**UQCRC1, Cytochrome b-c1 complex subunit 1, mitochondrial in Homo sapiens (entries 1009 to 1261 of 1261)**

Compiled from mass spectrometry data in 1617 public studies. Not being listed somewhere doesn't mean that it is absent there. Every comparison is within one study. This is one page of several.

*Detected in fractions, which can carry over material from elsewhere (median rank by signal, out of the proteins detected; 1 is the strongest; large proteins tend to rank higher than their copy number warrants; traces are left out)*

- retina, lysis buffer extract: no. 570 of 4400 (1 study)
- brain microvascular endothelial cells, extracellular vesicles: no. 470 of 2900 (1 study)
- IMR-90 cells, lysosomes: no. 320 of 1300 (1 study)
- hippocampus, RIPA buffer extract: no. 580 of 4200 (1 study)
- trophectoderm stem cells, cell surface: no. 280 of 1000 (1 study)
- HEK293T cells, lysosomes: no. 470 of 2700 (1 study)
- P493-6 cells, membranes: no. 470 of 2700 (1 study)
- HEK293T cells, FUS droplets: no. 450 of 2400 (1 study)
- HEK293F cells, nucleus: no. 670 of 5100 (1 study)
- Ewing sarcoma xenograft tumors, plasma membrane (Homo sapiens with Mus musculus): no. 400 of 1800 (1 study)
- KG-1a cells, SMA-resistant membranes: no. 480 of 2700 (1 study)
- U2OS cells, chromatin: no. 560 of 3600 (2 studies, 480 to 650)
- apoptotic bodies, extracellular vesicles: no. 450 of 2200 (1 study)
- MIA PaCa-2 cells, membranes: no. 460 of 2300 (1 study)
- T128 cells, cell surface: no. 510 of 2800 (1 study)
- NCI-H358 cells in decellularized lung scaffold, extracellular matrix extract (Homo sapiens with Rattus norvegicus): no. 530 of 3000 (1 study)
- THP-1 macrophages, lipid droplets: no. 390 of 1600 (1 study)
- NBL-S cells, plasma membrane: no. 690 of 4800 (1 study)
- fetal cortex cerebroids, cellular CHAPS-soluble fraction: no. 520 of 2700 (1 study)
- umbilical vein endothelial cells, mitochondria (Homo sapiens with Acinetobacter baumannii): no. 500 of 2600 (1 study)
- HEK293 cells, polysome fractions 9-10: no. 540 of 2900 (1 study)
- SEM cells, cell surface: no. 510 of 2400 (1 study)
- 16HBE14o- cells, microvesicles (Homo sapiens with Mycobacteroides abscessus): no. 720 of 4500 (1 study)
- IMR-90 cells, soluble fraction: no. 910 of 7100 (1 study)
- Jurkat cells, extracellular vesicles: no. 730 of 4600 (1 study)
- liver, RIPA-insoluble fraction: no. 430 of 1600 (1 study)
- U2OS cells, nucleus: no. 610 of 3100 (1 study)
- HEK293 cells, nucleoplasm: no. 670 of 3700 (2 studies, 230 to 1100)
- white matter, extracellular vesicles: no. 670 of 3500 (1 study)
- SUP-B15 cells, cell surface: no. 560 of 2300 (1 study)
- REH cells, cell surface: no. 560 of 2300 (1 study)
- HEK293T cells, microsomes: no. 960 of 6400 (1 study)
- K562 cells, lysosomes: no. 740 of 3700 (1 study)
- IMR-90 cells, insoluble fraction: no. 1100 of 7300 (1 study)
- HAP1 cells, nucleus: no. 570 of 2100 (1 study)
- C91/PL cells, virions (Homo sapiens with Human T-lymphotropic virus 1): no. 580 of 2100 (1 study)
- BEAS-2B cells, cytoplasm: no. 790 of 3800 (1 study)
- N/TERT keratinocytes, cell surface: no. 730 of 2800 (1 study)
- ARH-77 cells, cell surface: no. 710 of 2500 (1 study)
- TOM-1 cells, cell surface: no. 680 of 2300 (1 study)
- foreskin fibroblasts, cytoplasm: no. 1100 of 5900 (1 study)
- virions (Zaire ebolavirus with Homo sapiens): no. 860 of 3300 (1 study)
- bronchial epithelial cells, mucus: no. 940 of 4000 (1 study)
- MDA-MB-231 cells, nucleus: no. 1000 of 4600 (1 study)
- HEK293 cells, chromatin: no. 1000 of 4500 (1 study)
- plasma cells, cell surface: no. 930 of 3500 (1 study)
- LNCaP cells, extracellular vesicles: no. 980 of 3800 (1 study)
- PC-3 cells, extracellular vesicles: no. 950 of 3600 (1 study)
- U2OS cells, microtubule-enriched residue: no. 850 of 2800 (1 study)
- BEAS-2B cells, nucleus: no. 970 of 3600 (1 study)
- NB-EBC1 cells, plasma membrane: no. 1200 of 5000 (1 study)
- HEK293F cells, cytoplasm: no. 1300 of 5700 (1 study)
- K562 cells, NP-40-soluble fraction: no. 1300 of 5400 (1 study)
- iPSC-derived cardiac fibroblast matrix, decellularized extracellular matrix: no. 1400 of 5700 (1 study)
- Huh7 cells, cytoplasm: no. 1700 of 5700 (1 study)

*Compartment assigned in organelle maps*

- mitochondrion: U2OS cells, NCI-H1568 cells, NCI-H1975 cells, NCI-H2009 cells, NCI-H727 cells, Flp-In 293 cells, MRC-5 cells, fibroblasts, liver, HEK293 cells, SGBS adipocytes, THP-1 cells, iNeurons, iPSC-CMs, CFBE41o- cells, A549 cells

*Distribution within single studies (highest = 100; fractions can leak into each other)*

- hepatocytes 100, Kupffer cells 45, hepatic stellate cells 14, liver sinusoidal endothelial cells 11
- HT-29 cells 100, induced pluripotent stem cells 61, RKO cells 55
- BV-173 cells cell surface 100, BEL-1 cells cell surface 91, RS4;11 cells cell surface 66, EBV B lymphoblastoid cells cell surface 65, down to TOM-1 cells cell surface 26
- HL-60 cells 100, MOLM-13 cells 77, MV4-11 cells 75, ML-2 cells 74, down to RS4;11 cells 34
- TT cells 100, SU.86.86 cells 90, KYSE-270 cells 79, COR-L24 cells 18
- Hs 766T cells 100, AsPC-1 cells 87, PL45 cells 49, MIA PaCa-2 cells 38
- NUGC cells 100, HFE cells 46, MKN cells 37
- fractions of trophectoderm stem cells: nanovesicles 100, whole 47, extracellular vesicles 17
- HepG2 cells 100, SNU-387 cells 82, SNU-182 cells 79, Huh7 cells 79, down to Hep3B cells 35
- AsPC-1 cells 100, SW1990 cells 67, HPAC cells 56, Panc 10.05 cells 55, down to PANC-1 cells 34
- HepG2 cells 100, SNU-387 cells 81, Huh7 cells 79, SNU-182 cells 79, down to Hep3B cells 35
- KURAMOCHI cells 100, JHOC-5 cells 57, A2780 cells 48, IGROV1 cells 48, down to ES-2 cells 30
- bone marrow reticulocytes 100
- MCF10A cells 100, BT-549 cells 36, MDA-MB-231 cells 23
- fractions of HEK293T cells: whole 100, microsomes 39, REEP5-positive ER membrane vesicles 29
- fractions of MDA-MB-231 cells: motile vesicles 100, blebbisomes 68, large extracellular vesicles 36, small extracellular vesicles 1

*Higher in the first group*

- human 1BR3-hTERT immortalized fibroblasts; 6 Gy irradiation (48 h) vs untreated, in PBRM1 knockout cells: 1.4x (n=2)
- human A375 melanoma cells; CR-1-31-B (10 nM, 36 h) vs DMSO: 1.8x (n=4)
- sorted CD14++CD16- classical blood monocytes of adults; ARDS vs healthy control: 2x (n=4)
- human bone marrow-derived mesenchymal stromal cells expanded in culture; adipogenic differentiation (14 days) vs undifferentiated: 2.1x (n=5)
- extracellular vesicles released by primary human brain microvascular endothelial cells grown in culture; 50 µM morphine (24 h) vs untreated: 2.2x (n=3)
- chronically stimulated human primary CD8+ T cells expanded in culture; TWS119 (7 µmol/L) vs DMSO: 1.8x (n=3)
- cortical neurons differentiated from human induced pluripotent stem cells vs neural progenitor cells differentiated from human induced pluripotent stem cells; neurons vs neural progenitor cells: 1.7x (n=6)
- 10-week cortical organoids differentiated from human induced pluripotent stem cells vs human induced pluripotent stem cells (UCLiOO017-A-1 line); cortical organoids (IDMA medium) vs undifferentiated iPSCs: 2.6x (n=3)
- 10-week cortical organoids differentiated from human induced pluripotent stem cells vs human induced pluripotent stem cells (UCLiOO017-A-1 line); cortical organoids (BrainPhys medium) vs undifferentiated iPSCs: 3.8x (n=3)
- normal human dermal fibroblasts cultured in vitro; conversion into adipocyte-like cells vs non-converted fibroblasts: 1.6x (n=6)
- human neocortex-derived neuroepithelial stem cell cultures; 90 days of differentiation vs undifferentiated stem cells: 1.6x (n=3)
- human neocortex-derived neuroepithelial stem cell cultures; 120 days of differentiation vs undifferentiated stem cells: 1.6x (n=2)
- adipocytes differentiated in culture from stromal vascular fraction cells of human subcutaneous adipose tissue; rosiglitazone vs solvent control: 3.7x (n=7)
- human H9 embryonic stem cells grown on Matrigel after passage on mouse feeder fibroblasts; DAP5 shRNA knockdown vs non-targeting shRNA: 1.6x (n=4)
- esophageal epithelial biopsies from adults; eosinophilic esophagitis vs healthy control: 1.6x (n=10)
- human GSC456 glioblastoma stem cells; YRDC knockdown vs control knockdown, both in high threonine medium: 1.5x (n=4)
- human HCT116 colorectal cancer cells; BRG1 knockout after 8 months vs early time point: 1.6x (n=2)
- human HEK293 cells; AOX expression in COX6B1 knockout vs COX6B1 knockout: 1.5x (n=3)
- human HEK293 wild-type cells; hypoxia (1% O2, 1 week) vs normoxia (21% O2): 1.5x (n=3)
- human imBMEP-A immortalized bone marrow erythroid progenitor cells; day 7 vs day 0 of differentiation: 1.5x (n=8)
- NP-40-insoluble fraction of human IMR90 lung fibroblasts; replicative senescent vs proliferative, both ATP-supplemented: 1.6x (n=4)
- induced hepatocytes differentiated from human iPSCs in culture vs human induced pluripotent stem cells; induced hepatocytes vs iPSCs, both control: 1.6x (n=5)
- day-12 induced neurons derived from human H9 embryonic stem cells; FAM134A/B/C triple knockout vs wild type: 1.4x (n=3)
- day-12 induced neurons derived from human H9 embryonic stem cells; FAM134A/B/C, TEX264 and CCPG1 quintuple knockout vs wild type: 2x (n=3)
- day-12 induced neurons derived from human H9 embryonic stem cells; CCPG1 loss added to FAM134A/B/C and TEX264 quadruple knockout (quintuple vs quadruple knockout): 1.6x (n=3)
- day-12 induced neurons derived from human H9 embryonic stem cells; ATG12 knockout vs wild type: 1.4x (n=3)
- human iPSC-derived NGN2-induced glial-free excitatory neurons (igNeurons) differentiated from iPSCs; 9 days of differentiation vs undifferentiated iPSCs: 1.6x (n=3)
- human iPSC-derived NGN2-induced glial-free excitatory neurons (igNeurons) differentiated from iPSCs; day 40 neurons vs undifferentiated iPSCs: 2.6x (n=3)
- human iPSC-derived cells carrying doxycycline-inducible NGN2, cultured feeder-free; day 14 of neuronal induction vs undifferentiated iPSCs: 1.5x (n=3)
- human iPSC-derived cardiomyocytes; day 60 vs day 5 of maturation, wild type: 4.1x (n=3)
- human iPSC-derived cardiomyocytes; day 60 vs day 5 of maturation, cTnC D65A mutant: 1.9x (n=3)
- human NGN3-inducible iPSC-derived neurons (NGN3m line) differentiated in culture; day 5 vs day 0 of doxycycline-induced NGN3 differentiation: 1.7x (n=3)
- human NGN3-inducible iPSC-derived neurons (NGN3m line) differentiated in culture; day 5 vs day 3 of doxycycline-induced NGN3 differentiation: 1.6x (n=3)
- human Ff-I01 iPSCs differentiated into hepatocyte-like cells in 2D culture; day 11 of differentiation vs day 0 iPSCs: 1.4x (n=3)
- human Ff-I01 iPSCs differentiated into hepatocyte-like cells in 2D culture; day 13 of differentiation vs day 0 iPSCs: 1.8x (n=3)
- human Ff-I01 iPSCs differentiated into hepatocyte-like cells in 2D culture; day 17 of differentiation vs day 0 iPSCs: 3.3x (n=2)
- human Ff-I01 iPSCs differentiated into hepatocyte-like cells in 2D culture; day 21 of differentiation vs day 0 iPSCs: 2.3x (n=3)
- human K562 cells with SNORD127 gene inactivated; PMA vs untreated, in SNORD127-inactivated cells: 1.9x (n=3)
- human K562 cells with SNORD98 gene inactivated; PMA vs untreated, in SNORD98-inactivated cells: 1.8x (n=4)
- human K562 cells with SNORD91A gene inactivated; PMA vs untreated, in SNORD91A-inactivated cells: 1.8x (n=4)
- immortalized human KM155C25 skeletal muscle satellite cells; differentiation day 3 (72 h) vs proliferating myoblasts (day -1): 1.4x (n=3)
- immortalized human KM155C25 skeletal muscle satellite cells; differentiation day 4 (96 h) vs proliferating myoblasts (day -1): 1.4x (n=3)
- fresh-frozen tumour tissue from patients with liver or bile duct cancers; hepatocellular carcinoma vs intrahepatic cholangiocarcinoma on normal liver: 2.5x (n=6)
- human MCF-7 breast cancer cells FACS-sorted from 3D spheroids; co-culture with neural progenitor cells vs spheroids alone: 1.5x (n=4)
- immortalized human skeletal muscle cells (7304.1 line) in differentiation medium vs immortalized human skeletal muscle cells (7304.1 line) in proliferation medium; differentiation medium vs proliferation medium: 1.7x (n=3)
- primary human myotubes differentiated in culture from skeletal muscle myoblasts in serum-free medium; day 10 vs day 1 of differentiation, with IGF1: 1.6x (n=4)
- pancreatic cells differentiated in vitro from human embryonic stem cell line HUES8; day 59 duct-like organoids vs day 13 pancreatic progenitors: 2.1x (n=3)
- human PaTu-8902 pancreatic cancer cells; 500 nM brequinar (7 days) vs DMSO: 1.4x (n=3)
- human PaTu-8902 pancreatic cancer cells; 5 uM brequinar (7 days) vs DMSO: 1.3x (n=3)
- prostate tissue from men after radical prostatectomy; prostate cancer (all five grades pooled) vs benign prostatic hyperplasia: 2x (n=5)
- human ReNcell neural stem cells differentiated into neurons; day 18 vs day 0 of neuronal induction, 3D culture: 1.5x (n=2)
- human SH-SY5Y neuroblastoma cells; differentiated vs undifferentiated, wild type: 1.6x (n=3)
- patient-derived SU-DIPGXIII diffuse midline glioma cells; FB23-2 (8 µM, 24 h) vs DMSO: 1.8x (n=3)
- human SW620 colorectal cancer cells; oxaliplatin vs untreated, both with OGT knockdown: 1.6x (n=3)
- intact dorsal forebrain-enriched telencephalic organoids grown from human H9 embryonic stem cells; day 60 vs day 40: 1.4x (n=3)
- human THP-1 cells; Semliki Forest virus infection vs mock: 1.7x (n=4)
- PMA-differentiated human THP-1 macrophages; MVA infection (12 h) vs mock-infected (12 h): 1.4x (n=2)
- PMA-differentiated human THP-1 macrophages; MVA infection with cytosine arabinoside (12 h) vs mock-infected (12 h): 1.3x (n=2)
- serum-free conditioned medium from PMA-differentiated human THP-1 macrophages; M1 polarisation (IFN-γ and LPS) vs unpolarised M0: 1.8x (n=3)
- PMA-differentiated human THP-1 macrophages vs human THP-1 cells; PMA-differentiated M0 macrophages vs undifferentiated THP-1 monocytes: 3.4x (n=3)
- human TIG-3 diploid fibroblast lines; H-RAS G12V transformation vs hTERT/SV40 immortalized cells: 1.5x (n=3)

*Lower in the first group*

- human acute myeloid leukaemia cells; TGS1 knockdown vs control shRNA: 1.5x (n=3)
- primary B cells isolated from human peripheral blood and cultured; EBV infection (2 days) vs uninfected: 1.5x (n=3)
- primary B cells isolated from human peripheral blood and cultured; EBV infection (4 days) vs uninfected: 1.8x (n=3)
- primary B cells isolated from human peripheral blood and cultured; EBV infection (7 days) vs uninfected: 1.9x (n=3)
- primary B cells isolated from human peripheral blood and cultured; EBV infection (14 days) vs uninfected: 1.7x (n=3)
- primary B cells isolated from human peripheral blood and cultured; EBV infection (28 days) vs uninfected: 1.5x (n=3)
- human BT-549 breast cancer cells vs human MCF-10A breast epithelial cells; BT-549 triple-negative breast cancer cells vs non-tumorigenic MCF-10A cells: 2.7x (n=9)
- cultured human cancer cells; IMT1 (48 h) vs untreated: 1.5x (n=5)
- cultured human cancer cells; IMT1 (96 h) vs untreated: 2.6x (n=5)
- human cerebral organoids derived from stem cells; day 70 vs day 0 of differentiation: 1.4x (n=4)
- human cerebral organoids derived from stem cells; day 120 vs day 0 of differentiation: 1.4x (n=4)
- extracellular vesicles isolated from the interstitium of human colon tissue; colon tumour vs non-tumour mucosa: 2x (n=10)
- colorectal carcinoma tissue vs colorectal adenoma tissue; colorectal cancer vs adenoma: 1.5x (n=30)
- embryoid bodies differentiated from human hi12 iPSCs vs human hi12 induced pluripotent stem cells; embryoid bodies vs iPSCs: 1.3x (n=3)
- human HAP1 cells; USP18 knockout vs wild type, both treated with IFN: 2.5x (n=3)
- human HEK293 cells; MRPS27 knockout vs wild type: 2.6x (n=4)
- human HEK293 cells; MRPS31 knockout vs wild type: 20x (n=4)
- mitochondria isolated from human HEK293 cells; GTPBP8 knockout vs wild type: 3.2x (n=3)
- human HEK293 cells; COX6B1 knockout vs wild type: 1.8x (n=3)
- human HEK293 cells; ATP5F1B knockout vs wild type: 1.8x (n=3)
- AIFM1 complex size-exclusion fractions (100-200 kDa) of lysates from human HEK293T cells; AIFM1 knockout vs wild type: 3.4x (n=4)
- immature hepatocytes (day 16 of differentiation) derived from human embryonic stem cells; HNF4A DNA-binding domain deletion vs wild type, at day 16: 2.1x (n=4)
- H9 human embryonic stem cells differentiating into induced neurons by NGN2 induction; day 1 vs day 0 of neuronal differentiation: 1.3x (n=2)
- H9 human embryonic stem cells differentiating into induced neurons by NGN2 induction; day 2 vs day 0 of neuronal differentiation: 1.3x (n=2)
- human Ff-I01 iPSCs differentiated into hepatocyte-like cells in 2D culture; day 4 of differentiation vs day 0 iPSCs: 1.5x (n=2)
- human K029A melanoma cells; chronic BRAF-inhibitor resistant vs parental, both DMSO-treated: 1.3x (n=3)
- lysosomes isolated by Lyso-IP from human K562 CRISPRi cells (total lysosomal extract); MYLIP knockdown vs non-targeting control: 1.4x (n=3)
- liver tissue from patients with hepatocellular carcinoma; hepatocellular carcinoma tumor vs adjacent non-tumor tissue: 1.6x (n=124)
- membrane proteins from human lung adenocarcinoma cell lines; CL1-5 cell line vs CL1-0 cell line: 1.8x (n=3)
- human MCF7 breast cancer cells; long-term estrogen-deprived (LTED) vs parental, both serum-starved and unstimulated: 1.7x (n=3)
- human MCF7 breast cancer cells; long-term estrogen-deprived (LTED) cells in their own estrogen-free medium vs parental cells in normal medium: 1.7x (n=3)
- human MCF7 breast cancer cells; long-term estrogen deprivation vs parental regular medium: 1.5x (n=3)
- human MDA-MB-231 triple-negative breast cancer cells; TR-57 (150 nM, 48 h) vs DMSO vehicle: 2.6x (n=11)
- human MDA-MB-231 breast cancer cells vs human MCF-10A breast epithelial cells; MDA-MB-231 triple-negative breast cancer cells vs non-tumorigenic MCF-10A cells: 4.2x (n=9)
- extracellular vesicles secreted by human MOLM-14 acute myeloid leukemia cells; 100 nM crenolanib vs DMSO control: 1.8x (n=3)
- extracellular vesicles secreted by human MOLM-14 acute myeloid leukemia cells; 10 nM crenolanib plus 50 nM HPI-1 vs DMSO control: 1.7x (n=3)
- neural progenitor cells differentiated from human induced pluripotent stem cells vs human induced pluripotent stem cells; neural progenitor cells vs pluripotent stem cells: 1.6x (n=6)
- human high-grade serous ovarian cancer cells; BCL2 inhibitor (72 h) vs DMSO: 1.7x (n=3)
- formalin-fixed paraffin-embedded pancreas tissue from people; pancreatoblastoma vs normal: 1.6x (n=9)
- formalin-fixed paraffin-embedded pancreas tissue from people; pancreatic ductal adenocarcinoma vs normal: 1.7x (n=9)
- human induced pluripotent stem cell-derived retinal pigment epithelium monolayers; 48 h after enzymatic dissociation vs undissociated monolayer: 1.4x (n=3)
- sonicate fluid from arthroplasty components removed at revision surgery from people; periprosthetic joint infection vs non-infectious arthroplasty failure: 2.3x (n=24)
- human U1 promonocytic cells latently infected with HIV-1; DON plus prostratin vs untreated: 1.4x (n=3)

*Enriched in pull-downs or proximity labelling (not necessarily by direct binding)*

- anti-FLAG pull-downs from human 293 cells transfected with FLAG-AK2 vs anti-FLAG pull-downs from human 293 cells transfected with empty vector; FLAG-AK2 pull-down vs empty vector pull-down, both SDA crosslinked in cells: 2.9x (n=3)
- surface-biotinylated proteins from immortalized human astrocyte cell line; biotin-labelled surface pull-down vs no-biotin control: quantified only in Astro biotin (n=3)
- anti-FLAG pull-downs from human cultured cells; COX4-Flag pull-down vs COA7 knockout control: 6x (n=3)
- anti-FLAG pull-downs from human cultured cells; TMEM126A-Flag pull-down vs wild-type control, digitonin: 53x (n=3)
- streptavidin pull-downs of mitochondrial fractions from human cultured cells expressing TurboID (BF) fusions; NDUFA9 pull-down vs mitochondrial-targeted control, empty vector, DMSO: 2.2x (n=3)
- streptavidin pull-downs of BioID-labelled proteins from human Flp-In T-REx 293 cells; UXT BioID vs EGFP BioID, with FBS: 2.6x (n=3)
- streptavidin pull-downs of BioID-labelled proteins from human Flp-In T-REx 293 cells; UXT BioID vs EGFP BioID, starvation: 4.3x (n=3)
- anti-FLAG pull-downs from mitochondria isolated from human Flp-In T-REx 293 cells; FLAG-RVxF-dead Lpg1625 pull-down vs wild-type control pull-down: 2.8x (n=3, technical repeats)
- immunoprecipitates from DSP-crosslinked human HCT116 cells; anti-Protrudin immunoprecipitation vs no-antibody control: 2.6x (n=3)
- immunoprecipitates from parental human HCT116 cells; HUWE1 pull-down vs IgG control, parental cells: quantified only in Parental HUWE1 IP (n=3)
- streptavidin pull-downs of biotinylated proteins from human HCT116 cells expressing endogenous miniTurbo fusions; TOM20-miniTurbo BioID vs CPT1A-miniTurbo BioID control: 2.8x (n=2)
- anti-DDX5 immunoprecipitates from human HCT116 cells; DDX5 IP vs IgG IP, mock-infected: quantified only in Mock DDX5 (n=2)
- anti-FLAG pull-downs from human HEK293 cells; Flag-OCIAD2 pull-down vs control: 7.1x (n=3)
- anti-FLAG pull-downs from human HEK293 cells; FLAG-SFXN4 pull-down vs control pull-down: 4.7x (n=3)
- anti-FLAG pull-downs from human HEK293 cells; COX4-FLAG pull-down vs untagged control: 3.4x (n=3)
- streptavidin pull-downs of biotinylated proteins from mitochondria of human HEK293 Flp-In T-REx cells expressing BirA* fusions; GTPBP8-BirA* vs mitochondrial targeting sequence-BirA* control: 4.1x (n=3)
- streptavidin pull-downs of biotinylated proteins from mitochondria of human HEK293 Flp-In T-REx cells expressing BirA* fusions; GTPBP8 S124A-BirA* vs mitochondrial targeting sequence-BirA* control: 3.5x (n=3)
- anti-HA immunoprecipitates from human HEK293 Flp-In T-REx FAM136A knockout cells grown on glucose; HA-CCDC127 pull-down vs mock, both in FAM136A knockout cells: 2.8x (n=4)
- human HEK293T cells, nucleus proximity-labeling samples; BmTyr with Cu labeling vs untransfected: 7.5x (n=3)
- antibody-guided proximity-labeling pull-downs from human HEK293T cells; anti-SSBP1 antibody vs control IgG: 5.3x (n=3)
- anti-FLAG pull-downs from human HEK293T cells; NDUFAB1-FLAG pull-down vs wild-type control pull-down: 3.6x (n=3)
- anti-GFP chromatin pull-downs from human HEK293T cells with doxycycline-induced GFP-tagged protein; ZBTB11-GFP pull-down vs GFP alone: quantified only in ZBTB11-GFP (n=2)
- pull-downs of SFB-tagged proteins from human HEK293T cells; SFB-FAM134B pull-down vs SFB-empty pull-down, both with non-targeting siRNA: 2.3x (n=3)
- APEX proximity-labelling pull-downs from human HEK293T cells; APEX-p62 pull-down vs APEX alone: 2.5x (n=5)
- anti-HA pull-downs from human HEK293T AIFM1 knockout cells; AIFM1-HA pull-down vs mock: 4x (n=4)
- anti-FLAG pull-downs from human HEK293T cells expressing dCas9 and a CXCR4-targeting gRNA; MCP-BEL1-VP16x2 pull-down vs unfused MCP pull-down: quantified only in BEL1-VP16x2 (n=4)
- anti-FLAG pull-downs from human HEK293T cells; NUDT5 Y74F-3xFlag pull-down vs untagged control pull-down: 5.6x (n=3, technical repeats)
- anti-His pull-downs from human HEK293T Flp-In T-REx cells after DSP cross-linking and digitonin lysis; AFG3L2-His pull-down vs cells without His-tagged bait: 6.8x (n=4)
- anti-His pull-downs from human HEK293T Flp-In T-REx cells after DSP cross-linking and digitonin lysis; AFG3L2 E408Q-His pull-down vs cells without His-tagged bait: 4.1x (n=4)
- streptavidin pull-downs of biotinylated proteins from human HEK293 T-REx cells expressing miniTurboID-V5; PRICKLE2 miniTurboID vs miniTurboID alone: 3.6x (n=5)
- streptavidin pull-downs of biotinylated proteins from human HEK293 T-REx cells expressing miniTurboID-V5; PRICKLE3 miniTurboID vs miniTurboID alone: 3.2x (n=5)
- RNA-binding protein pull-downs from human Jurkat T cells co-incubated with EVs from RBE cells; EV RNA-tagged pull-down vs control, 3 h co-incubation: 9.6x (n=3)
- RNA-binding protein pull-downs from human Jurkat T cells co-incubated with EVs from RBE cells; EV RNA-tagged pull-down vs control, 5 h co-incubation: 6.5x (n=3)
- human Group 3 medulloblastoma cells; NDP52 IP vs control IP, both irradiated: 2.1x (n=3)
- BioID streptavidin pull-downs from human melanoma cells; MCAM-BirA*-HA pull-down vs Lyn11-BirA*-HA pull-down: 2.6x (n=3)
- anti-V5 pull-downs from human OVCAR5 ovarian cancer cells; V5-CT45 pull-down vs V5 alone: 2.2x (n=3)
- anti-FLAG pull-downs from human SW480 colon cancer cells; Flag-Tet2CD pull-down vs empty vector pull-down: quantified only in SW480 Tet2CD (n=3, technical repeats)

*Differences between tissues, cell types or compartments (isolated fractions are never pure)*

- Homo sapiens extracellular vesicles; adipocyte-fraction EVs vs stromal vascular fraction EVs: 6.1x higher (n=11)
- extracellular vesicles isolated by density gradient from postmortem brain tissue of individuals with Alzheimer's disease; density fraction 4 (endo-lysosomal-enriched EVs) vs fraction 1 (plasma membrane-enriched EVs): 3.2x higher (n=8)
- extracellular vesicles isolated by density gradient from postmortem brain tissue of individuals with Alzheimer's disease; density fraction 7 (mitochondria-enriched EVs) vs fraction 4 (endo-lysosomal-enriched EVs): 9.6x higher (n=8)
- extracellular vesicles isolated by density gradient from postmortem brain tissue of individuals with Alzheimer's disease; density fraction 8 vs fraction 1: 45x higher (n=5)
- Homo sapiens CD4+ T cells; membrane/organelle fraction vs cytosol, resting cells: 3.8x higher (n=3)
- Homo sapiens; artery vs adjacent parenchyma, non-demented control: 1.8x lower (n=4)
- Homo sapiens; cultured fibroblasts vs cultured keratinocytes: 2x lower (n=5)
- Homo sapiens; fibroblasts vs iPSCs: 1.5x lower (n=3)
- Homo sapiens; tumor cell regions vs cancer-associated fibroblast regions: 1.5x higher (n=3)
- Homo sapiens HEK293F cells; nuclear fraction vs cytoplasmic fraction: 2.7x higher (n=4)
- human HEK293T cells expressing cleavable epitope-tagged REEP5; microsomes vs cell lysate: 2.6x lower (n=3)
- human HEK293T cells expressing cleavable epitope-tagged SEC61b; microsomes vs cell lysate: 2x lower (n=3)
- Homo sapiens; hepatic stellate cells vs hepatocytes: 6.3x lower (n=3)
- Homo sapiens; HepG2 cells vs PH5CH hepatocytes: 2x higher (n=3)
- Homo sapiens; HT-29 cells vs iPSCs: 1.6x higher (n=3)
- Homo sapiens; hiPS cells vs HEK293 cells, both carrying inducible KRAB-dCas9: 1.5x higher (n=3)
- extracellular vesicles from conditioned medium of human Jurkat cells; 30,000 g pellet vs 10,000 g pellet: 2.5x lower (n=3)
- extracellular vesicles from conditioned medium of human Jurkat cells; 100,000 g pellet vs 10,000 g pellet: 3.9x lower (n=3)
- Homo sapiens; KURAMOCHI vs OVSAHO cells: 2.2x higher (n=6)
- Homo sapiens; KURAMOCHI vs NIHOVCAR3 cells: 2.3x higher (n=6)
- Homo sapiens; KURAMOCHI vs CAOV3 cells: 2.4x higher (n=6)
- Homo sapiens; liver sinusoidal endothelial cells vs hepatocytes: 9x lower (n=3)
- Homo sapiens; MCF-7 vs HEK293 cells: 1.8x higher (n=3)
- extracellular vesicles from human MDA-MB-231 breast cancer cells; MoVes vs small EVs: 180x higher (n=3)
- human neural stem cells; nucleus vs whole cell input: 1.8x lower (n=4)
- human neural stem cells; nucleus vs cytosol: 1.6x lower (n=4)
- Homo sapiens; hSYN1::dTomato+ neurons vs SOX2::EGFP+ progenitors at day 60: 1.3x higher (n=3)
- Homo sapiens; hSYN1::dTomato+ neurons vs SOX2::EGFP+ progenitors at day 90: 1.4x higher (n=3)
- Homo sapiens; stroma vs tumor epithelium: 3.1x lower (n=15)
- Homo sapiens prefrontal cortex; large EVs vs small EVs, both from non-demented controls: 5.8x higher (n=3, technical repeats)
- Homo sapiens; tumor cell compartment vs stroma compartment, primary tumor: 2.6x higher (n=12)
- Homo sapiens; subacromial bursa vs supraspinatus tendon: 2x higher (n=7)
- human SW480 colorectal cancer cells; small extracellular vesicles vs cell lysate: quantified only in SW480 lysate (n=3)
- human SW480 colorectal cancer cells; small membrane-bound remnants vs cell lysate: quantified only in SW480 lysate (n=3)
- human SW620 colorectal cancer cells; small membrane-bound remnants vs cell lysate: 1.9x lower (n=3)
- Homo sapiens trophectoderm stem cells; extracellular vesicles vs whole cell lysate: 2.3x lower (n=6)
- laser-microdissected formalin-fixed post-mortem human brain tissue; white matter vs cortex in control brain: 2.1x lower (n=3)

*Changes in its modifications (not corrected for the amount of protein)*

- S107 phosphorylation (P31930): human U251 glioblastoma cells; 10 µM L41 (72 h) vs untreated: 1.7x lower (n=4)
- S107 phosphorylation (P31930): human U251 glioblastoma cells; 10 µM ALGERNON (72 h) vs untreated: 1.6x lower (n=4)
- S159 phosphorylation (P31930): human OVCAR5 ovarian cancer cells; cisplatin for 24 h vs untreated, V5-CT45 cells: 3.4x lower (n=4)